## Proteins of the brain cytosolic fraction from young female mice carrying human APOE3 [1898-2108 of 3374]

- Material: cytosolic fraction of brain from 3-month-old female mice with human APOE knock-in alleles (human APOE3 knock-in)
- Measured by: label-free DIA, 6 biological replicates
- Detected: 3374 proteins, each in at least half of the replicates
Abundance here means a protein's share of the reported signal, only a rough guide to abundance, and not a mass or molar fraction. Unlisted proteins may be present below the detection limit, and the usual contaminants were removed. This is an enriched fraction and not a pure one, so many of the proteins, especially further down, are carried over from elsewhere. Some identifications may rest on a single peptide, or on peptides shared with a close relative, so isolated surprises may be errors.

Estradiol 17-beta-dehydrogenase 11 (Hsd17b11) [Q9EQ06]: 48 ppm; Ubiquitin conjugation factor E4 A (Ube4a) [E9Q735]: 48 ppm, seen in 3 of 6; E3 ubiquitin-protein ligase Itchy (Itch) [Q8C863]: 48 ppm; Ubiquitin carboxyl-terminal hydrolase 46 (Usp46) [P62069]: 48 ppm; Protein PRRC2C (Prrc2c) [Q3TLH4]: 48 ppm; GDP-mannose 4,6 dehydratase (Gmds) [Q8K0C9]: 48 ppm; Cysteine protease ATG4B (Atg4b) [Q8BGE6]: 48 ppm; Multifunctional protein CAD (Cad) [B2RQC6]: 48 ppm; FSD1-like protein (Fsd1l) [Q8BYN5]: 48 ppm; Kynurenine--oxoglutarate transaminase 3 (Kyat3) [Q71RI9]: 47 ppm; Spartin (Spart) [Q8R1X6]: 47 ppm; Serine protease HTRA2, mitochondrial (Htra2) [Q9JIY5]: 47 ppm; Solute carrier family 12 member 2 (Slc12a2) [P55012]: 47 ppm; BMP-2-inducible protein kinase (Bmp2k) [Q91Z96]: 47 ppm, seen in 3 of 6; Calcium-binding and coiled-coil domain-containing protein 1 (Calcoco1) [Q8CGU1]: 47 ppm; Very long-chain specific acyl-CoA dehydrogenase, mitochondrial (Acadvl) [P50544]: 47 ppm; Golgi to ER traffic protein 4 homolog (Get4) [Q9D1H7]: 47 ppm, seen in 5 of 6; BUB3-interacting and GLEBS motif-containing protein ZNF207 (Znf207) [Q9JMD0]: 47 ppm; Importin-11 (Ipo11) [Q8K2V6]: 47 ppm; Paraspeckle component 1 (Pspc1) [Q8R326]: 47 ppm; Glycerophosphocholine phosphodiesterase GPCPD1 (Gpcpd1) [Q8C0L9]: 47 ppm, seen in 3 of 6; Bisphosphoglycerate mutase (Bpgm) [P15327]: 47 ppm; Armadillo repeat-containing protein 8 (Armc8) [Q9DBR3]: 47 ppm; Myelin-oligodendrocyte glycoprotein (Mog) [Q61885]: 47 ppm.
Large ribosomal subunit protein eL33 (Rpl35a) [O55142]: 47 ppm, seen in 3 of 6; 2-oxoisovalerate dehydrogenase subunit alpha, mitochondrial (Bckdha) [P50136]: 47 ppm; Charged multivesicular body protein 5 (Chmp5) [Q9D7S9]: 47 ppm; Brefeldin A-inhibited guanine nucleotide-exchange protein 1 (Arfgef1) [G3X9K3]: 47 ppm; Serine/threonine-protein phosphatase 6 catalytic subunit (Ppp6c) [Q9CQR6]: 47 ppm; WASH complex subunit 4 (Washc4) [Q3UMB9]: 46 ppm; RNA binding motif protein, X-linked-like-1 (Rbmxl1) [Q91VM5]: 46 ppm; FAD synthase (Flad1) [Q8R123]: 46 ppm; Peripheral plasma membrane protein CASK (Cask) [O70589]: 46 ppm; Arylsulfatase A (Arsa) [P50428]: 46 ppm; Glucocorticoid receptor (Nr3c1) [P06537]: 46 ppm; Non-POU domain-containing octamer-binding protein (Nono) [Q99K48]: 46 ppm; Sarcoplasmic/endoplasmic reticulum calcium ATPase 1 (Atp2a1) [Q8R429]: 46 ppm; Echinoderm microtubule-associated protein-like 4 (Eml4) [Q3UMY5]: 46 ppm; Mitochondrial fission 1 protein (Fis1) [Q9CQ92]: 46 ppm; Translation initiation factor eIF2B subunit beta (Eif2b2) [Q99LD9]: 46 ppm; Glycogen [starch] synthase, muscle (Gys1) [Q9Z1E4]: 46 ppm; Enoyl-CoA delta isomerase 2 (Eci2) [Q9WUR2]: 46 ppm; Delta(3,5)-Delta(2,4)-dienoyl-CoA isomerase, mitochondrial (Ech1) [O35459]: 46 ppm; Histone H1.4 (H1-4) [P43274]: 45 ppm, seen in 3 of 6; 2',5'-phosphodiesterase 12 (Pde12) [Q3TIU4]: 45 ppm; BRISC and BRCA1-A complex member 1 (Babam1) [Q3UI43]: 45 ppm; Alpha-1-antitrypsin 1-1 (Serpina1a) [P07758]: 45 ppm, seen in 3 of 6; Glutathione hydrolase 7 (Ggt7) [Q99JP7]: 45 ppm.
Neutral amino acid transporter A (Slc1a4) [O35874]: 45 ppm, seen in 5 of 6; ADP-ribose glycohydrolase MACROD2 (Macrod2) [Q3UYG8]: 45 ppm; Ras-related protein Rab-12 (Rab12) [P35283]: 45 ppm; Coatomer subunit gamma-1 (Copg1) [Q9QZE5]: 45 ppm; BRISC complex subunit Abraxas 2 (Abraxas2) [Q3TCJ1]: 45 ppm; Aquaporin-4 (Aqp4) [P55088]: 45 ppm; Coiled-coil domain-containing protein 22 (Ccdc22) [Q9JIG7]: 45 ppm; Alpha-1-antitrypsin 1-2 (Serpina1b) [P22599]: 45 ppm; Lysophospholipase-like protein 1 (Lyplal1) [Q3UFF7]: 45 ppm; Fatty-acid amide hydrolase 1 (Faah) [O08914]: 45 ppm; Alpha-1,3/1,6-mannosyltransferase ALG2 (Alg2) [Q9DBE8]: 45 ppm; Dynactin subunit 3 (Dctn3) [Q9Z0Y1]: 45 ppm; Protein VAC14 homolog (Vac14) [Q80WQ2]: 45 ppm; SLIT-ROBO Rho GTPase-activating protein 2 (Srgap2) [Q91Z67]: 45 ppm; Charged multivesicular body protein 4b (Chmp4b) [Q9D8B3]: 45 ppm; Fibrocystin-L (Pkhd1l1) [Q80ZA4]: 45 ppm, seen in 3 of 6; Signal recognition particle receptor subunit alpha (Srpra) [Q9DBG7]: 45 ppm, seen in 3 of 6; Mitochondrial-processing peptidase subunit alpha (Pmpca) [Q9DC61]: 45 ppm; Protein FAM114A2 (Fam114a2) [Q8VE88]: 45 ppm; Ataxin-2-like protein (Atxn2l) [Q7TQH0]: 44 ppm; Exocyst complex component 8 (Exoc8) [Q6PGF7]: 44 ppm; Murinoglobulin-1 (Mug1) [P28665]: 44 ppm; Engulfment and cell motility protein 2 (Elmo2) [Q8BHL5]: 44 ppm; Protein argonaute-2 (Ago2) [Q8CJG0]: 44 ppm.
Rab3 GTPase-activating protein catalytic subunit (Rab3gap1) [Q80UJ7]: 44 ppm; 1-acyl-sn-glycerol-3-phosphate acyltransferase alpha (Agpat1) [O35083]: 44 ppm; Carbonic anhydrase 3 (Ca3) [P16015]: 44 ppm, seen in 5 of 6; Acyl-coenzyme A thioesterase 11 (Acot11) [Q8VHQ9]: 44 ppm; RNA-binding protein 12 (Rbm12) [Q8R4X3]: 44 ppm; DIS3-like exonuclease 2 (Dis3l2) [Q8CI75]: 44 ppm; Peptidyl-prolyl cis-trans isomerase-like 1 (Ppil1) [Q9D0W5]: 44 ppm; Membrane-associated phosphatidylinositol transfer protein 1 (Pitpnm1) [O35954]: 44 ppm; Rab proteins geranylgeranyltransferase component A 1 (Chm) [Q9QXG2]: 44 ppm; Prenylcysteine oxidase 1 (Pcyox1) [Q9CQF9]: 44 ppm; Leucine-rich repeat-containing protein 59 (Lrrc59) [Q922Q8]: 44 ppm; Mevalonate kinase (Mvk) [Q9R008]: 44 ppm; Cytochrome c oxidase subunit 4 isoform 1, mitochondrial (Cox4i1) [P19783]: 44 ppm; Arf-GAP domain and FG repeat-containing protein 1 (Agfg1) [Q8K2K6]: 44 ppm; High mobility group nucleosome-binding domain-containing protein 5 (Hmgn5) [Q9JL35]: 44 ppm; TATA box-binding protein-like 1 (Tbpl1) [P62340]: 44 ppm; Constitutive coactivator of PPAR-gamma-like protein 1 (FAM120A) [Q6A0A9]: 43 ppm; Transcription elongation factor SPT5 (Supt5h) [O55201]: 43 ppm; Cytochrome b-c1 complex subunit 1, mitochondrial (Uqcrc1) [Q9CZ13]: 43 ppm; La-related protein 1 (Larp1) [Q6ZQ58]: 43 ppm; Centrosomal protein of 170 kDa (Cep170) [Q6A065]: 43 ppm; N-alpha-acetyltransferase 15, NatA auxiliary subunit (Naa15) [Q80UM3]: 43 ppm; Cytoplasmic phosphatidylinositol transfer protein 1 (Pitpnc1) [Q8K4R4]: 43 ppm, seen in 3 of 6; Myeloid-derived growth factor (Mydgf) [Q9CPT4]: 43 ppm, seen in 3 of 6.
Neuronal pentraxin-1 (Nptx1) [Q62443]: 43 ppm; RAB7A-interacting MON1-CCZ1 complex subunit 1 (Rimoc1) [Q8BR90]: 43 ppm; Transport and Golgi organization 2 homolog (Tango2) [P54797]: 43 ppm; Methionine aminopeptidase 2 (Metap2) [O08663]: 43 ppm; Cold shock domain-containing protein C2 (Csdc2) [Q91YQ3]: 43 ppm; Actin-related protein 10 (Actr10) [Q9QZB7]: 43 ppm; Tetratricopeptide repeat protein 9A (Ttc9) [Q3V038]: 43 ppm; Importin subunit alpha-3 (Kpna4) [O35343]: 43 ppm; Bifunctional 3'-phosphoadenosine 5'-phosphosulfate synthase 1 (Papss1) [Q60967]: 43 ppm; Retinaldehyde-binding protein 1 (Rlbp1) [Q9Z275]: 43 ppm, seen in 3 of 6; ERO1-like protein alpha (Ero1a) [Q8R180]: 43 ppm; Leucine-rich glioma-inactivated protein 1 (Lgi1) [Q9JIA1]: 43 ppm; Peroxisomal N(1)-acetyl-spermine/spermidine oxidase (Paox) [Q8C0L6]: 43 ppm; Serine/threonine-protein phosphatase 4 catalytic subunit (Ppp4c) [P97470]: 42 ppm; SH2B adapter protein 1 (Sh2b1) [Q91ZM2]: 42 ppm; Translation initiation factor eIF2B subunit epsilon (Eif2b5) [Q8CHW4]: 42 ppm; Selenide, water dikinase 1 (Sephs1) [Q8BH69]: 42 ppm; Thioredoxin domain-containing protein 5 (Txndc5) [Q91W90]: 42 ppm; Prosaposin (Psap) [Q61207]: 42 ppm; RAC-alpha serine/threonine-protein kinase (Akt1) [P31750]: 42 ppm; Methylcrotonoyl-CoA carboxylase beta chain, mitochondrial (Mccc2) [Q3ULD5]: 42 ppm; Carboxymethylenebutenolidase homolog (Cmbl) [Q8R1G2]: 42 ppm; UDP-glucose 4-epimerase (Gale) [Q8R059]: 42 ppm; Endoribonuclease LACTB2 (Lactb2) [Q99KR3]: 42 ppm.
Gap junction alpha-1 protein (Gja1) [P23242]: 42 ppm; Titin (Ttn) [A2ASS6]: 42 ppm, seen in 3 of 6; Renin receptor (Atp6ap2) [Q9CYN9]: 42 ppm; Syntaxin-6 (Stx6) [Q9JKK1]: 42 ppm; Histone deacetylase 2 (Hdac2) [P70288]: 42 ppm; 1-acyl-sn-glycerol-3-phosphate acyltransferase gamma (Agpat3) [Q9D517]: 42 ppm; Protein NipSnap homolog 3B (Nipsnap3b) [Q9CQE1]: 42 ppm; Formin-binding protein 1 (Fnbp1) [Q80TY0]: 42 ppm; PRKCA-binding protein (Pick1) [Q62083]: 42 ppm; Glycerol kinase (Gk) [Q64516]: 41 ppm; Iron-sulfur cluster assembly 1 homolog, mitochondrial (Isca1) [Q9D924]: 41 ppm; Trafficking protein particle complex subunit 4 (Trappc4) [Q9ES56]: 41 ppm; Splicing factor 3B subunit 2 (Sf3b2) [Q3UJB0]: 41 ppm; Testis-expressed protein 2 (Tex2) [Q6ZPJ0]: 41 ppm, seen in 3 of 6; Arfaptin-1 (Arfip1) [G5E8V9]: 41 ppm; U1 small nuclear ribonucleoprotein A (Snrpa) [Q62189]: 41 ppm; UDP-N-acetylhexosamine pyrophosphorylase (Uap1) [Q91YN5]: 41 ppm; RNA 3'-terminal phosphate cyclase (RtcA) [Q9D7H3]: 41 ppm; BCAS3 microtubule associated cell migration factor (Bcas3) [Q8CCN5]: 41 ppm; Tetratricopeptide repeat protein 39C (Ttc39c) [Q8VE09]: 41 ppm; E3 ubiquitin-protein ligase NEDD4 (Nedd4) [P46935]: 41 ppm; Large ribosomal subunit protein eL30 (Rpl30) [P62889]: 41 ppm; Phosphorylase b kinase regulatory subunit beta (Phkb) [Q7TSH2]: 41 ppm; Cysteine desulfurase (Nfs1) [Q9Z1J3]: 41 ppm.
Phosphopentomutase (Pgm2) [Q7TSV4]: 41 ppm; Staphylococcal nuclease domain-containing protein 1 (Snd1) [Q78PY7]: 41 ppm; Cyclin-dependent kinase 14 (Cdk14) [O35495]: 41 ppm; Nucleoprotein TPR (Tpr) [F6ZDS4]: 41 ppm; Deubiquitinase OTUD6B (Otud6b) [Q8K2H2]: 41 ppm; Phosphatidylinositol 4-kinase alpha (Pi4ka) [E9Q3L2]: 40 ppm; Tetraspanin-7 (Tspan7) [Q62283]: 40 ppm; Golgi resident protein GCP60 (Acbd3) [Q8BMP6]: 40 ppm; Cytidine deaminase (Cda) [P56389]: 40 ppm; Dystrobrevin alpha (Dtna) [Q9D2N4]: 40 ppm; ADP-ribose glycohydrolase MACROD1 (Macrod1) [Q922B1]: 40 ppm; Dystrophia myotonica WD repeat-containing protein (Dmwd) [Q08274]: 40 ppm; Syndetin (Vps50) [Q8CI71]: 40 ppm; Tyrosine-protein kinase CSK (Csk) [P41241]: 40 ppm, seen in 3 of 6; Membrane-associated progesterone receptor component 2 (Pgrmc2) [Q80UU9]: 40 ppm; Proteasome inhibitor PI31 subunit (Psmf1) [Q8BHL8]: 40 ppm; Voltage-dependent calcium channel subunit alpha-2/delta-1 (Cacna2d1) [O08532]: 40 ppm; GTPase NRas (Nras) [P08556]: 40 ppm, seen in 3 of 6; Kinase suppressor of Ras 1 (Ksr1) [Q61097]: 40 ppm, seen in 3 of 6; Ubiquitin conjugation factor E4 B (Ube4b) [Q9ES00]: 40 ppm; Plastin-1 (Pls1) [Q3V0K9]: 40 ppm; Liprin-alpha-2 (Ppfia2) [Q8BSS9]: 39 ppm; RalBP1-associated Eps domain-containing protein 2 (Reps2) [Q80XA6]: 39 ppm; Alpha-ketoglutarate-dependent dioxygenase FTO (Fto) [Q8BGW1]: 39 ppm.
Protein deacetylase HDAC6 (Hdac6) [Q9Z2V5]: 39 ppm; cAMP-dependent protein kinase inhibitor gamma (Pkig) [O70139]: 39 ppm; 6-phosphofructo-2-kinase/fructose-2,6-bisphosphatase 2 (Pfkfb2) [P70265]: 39 ppm; LRP chaperone MESD (Mesd) [Q9ERE7]: 39 ppm; Epidermal growth factor receptor kinase substrate 8-like protein 2 (Eps8l2) [Q99K30]: 39 ppm; DAZ-associated protein 1 (Dazap1) [Q9JII5]: 39 ppm; Leucine-rich repeat-containing protein 57 (Lrrc57) [Q9D1G5]: 39 ppm; WD repeat-containing protein 48 (Wdr48) [Q8BH57]: 39 ppm; SLIT-ROBO Rho GTPase-activating protein 3 (Srgap3) [Q812A2]: 39 ppm; Engulfment and cell motility protein 1 (Elmo1) [Q8BPU7]: 39 ppm; Exocyst complex component 7 (Exoc7) [O35250]: 39 ppm; Mapk-regulated corepressor-interacting protein 1 (Mcrip1) [Q3UGS4]: 39 ppm; NHL repeat-containing protein 2 (Nhlrc2) [Q8BZW8]: 39 ppm; eIF5-mimic protein 2 (Bzw1) [Q9CQC6]: 39 ppm; Protein zer-1 homolog (Zer1) [Q80ZJ6]: 39 ppm; Threonylcarbamoyl-AMP synthase (Yrdc) [Q3U5F4]: 39 ppm; Alpha-N-acetylgalactosaminidase (Naga) [Q9QWR8]: 38 ppm; Deubiquitinating protein VCPIP1 (Vcpip1) [Q8CDG3]: 38 ppm; Tubulin-specific chaperone D (Tbcd) [Q8BYA0]: 38 ppm; Phosphorylase b kinase regulatory subunit alpha, skeletal muscle isoform (Phka1) [P18826]: 38 ppm; Transcription factor BTF3 (Btf3) [Q64152]: 38 ppm; Sodium/calcium exchanger 1 (Slc8a1) [P70414]: 38 ppm; Disco-interacting protein 2 homolog A (Dip2a) [Q8BWT5]: 38 ppm; Serine/threonine-protein phosphatase CPPED1 (Cpped1) [Q8BFS6]: 38 ppm.
E3 ubiquitin-protein ligase TRIM32 (Trim32) [Q8CH72]: 38 ppm; DCN1-like protein 1 (Dcun1d1) [Q9QZ73]: 38 ppm; Non-selective voltage-gated ion channel VDAC3 (Vdac3) [Q60931]: 38 ppm; Serine/arginine-rich splicing factor 1 (Srsf1) [Q6PDM2]: 38 ppm, seen in 3 of 6; N-alpha-acetyltransferase 25, NatB auxiliary subunit (Naa25) [Q8BWZ3]: 38 ppm; Coatomer subunit gamma-2 (Copg2) [Q9QXK3]: 38 ppm; Importin-4 (Ipo4) [Q8VI75]: 38 ppm; Rho GTPase-activating protein 44 (Arhgap44) [Q5SSM3]: 38 ppm; Dipeptidyl peptidase 2 (Dpp7) [Q9ET22]: 38 ppm; Calmodulin-regulated spectrin-associated protein 2 (Camsap2) [Q8C1B1]: 38 ppm; Testis development-related protein (Tdrp) [Q8C5P7]: 38 ppm; Lys-63-specific deubiquitinase BRCC36 (Brcc3) [P46737]: 38 ppm; Contactin-associated protein-like 2 (Cntnap2) [Q9CPW0]: 38 ppm, seen in 3 of 6; Amyloid beta precursor like protein 1 (Aplp1) [Q03157]: 38 ppm; Transmembrane emp24 domain-containing protein 9 (Tmed9) [Q99KF1]: 38 ppm, seen in 5 of 6; Protein farnesyltransferase/geranylgeranyltransferase type-1 subunit alpha (Fnta) [Q61239]: 38 ppm; Nucleolysin TIAR (Tial1) [P70318]: 38 ppm; Cyclin-dependent kinase inhibitor 1B (Cdkn1b) [P46414]: 38 ppm; Uracil phosphoribosyltransferase homolog (Uprt) [B1AVZ0]: 38 ppm.